**NDUFS6, NADH dehydrogenase [ubiquinone] iron-sulfur protein 6, mitochondrial in Bos taurus**

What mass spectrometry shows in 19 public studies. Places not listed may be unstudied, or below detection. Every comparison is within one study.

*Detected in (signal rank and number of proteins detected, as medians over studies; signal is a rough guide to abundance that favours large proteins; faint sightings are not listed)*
- testis: no. 480 of 4400 (1 study)
- cerebral cortex: no. 370 of 1200 (1 study)
- skeletal muscle: no. 350 of 940 (1 study)
- sperm: no. 500 of 1700 (3 studies, 340 to 600)
- longissimus thoracis muscle: no. 380 of 600 (1 study)
- soft palate epithelial cells (Bos taurus with Foot-and-mouth disease virus): no. 820 of 2400 (1 study)
- embryo: no. 760 of 1700 (1 study)
- myoblasts: no. 1300 of 4800 (1 study)
- granulosa cells: no. 1300 of 4100 (1 study)
- corpus luteum: no. 820 of 1700 (1 study)
- anterior pituitary: no. 1200 of 3800 (1 study)
- blastocyst: no. 940 of 2000 (1 study)
- 4-6 cell embryo: no. 870 of 1600 (1 study)
- kidney: no. 1600 of 5200 (1 study)
- 8-12 cell embryo: no. 880 of 1600 (1 study)
- rumen epithelium: no. 1400 of 3000 (1 study)
- arcuate nucleus: no. 2000 of 4300 (1 study)

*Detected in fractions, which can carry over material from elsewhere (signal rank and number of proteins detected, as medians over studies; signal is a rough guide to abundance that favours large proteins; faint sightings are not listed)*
- heart, mitochondria: no. 85 of 3500 (1 study)
- rod outer segments, membranes: no. 470 of 2900 (1 study)

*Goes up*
- estrous cycle day 8-12 vs day 5-7, in corpus luteum of German Fleckvieh dairy cows: 2-fold (n=8)

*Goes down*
- pregnancy month >7 vs month 1-2, in corpus luteum of German Fleckvieh dairy cows: 4.1-fold (n=8)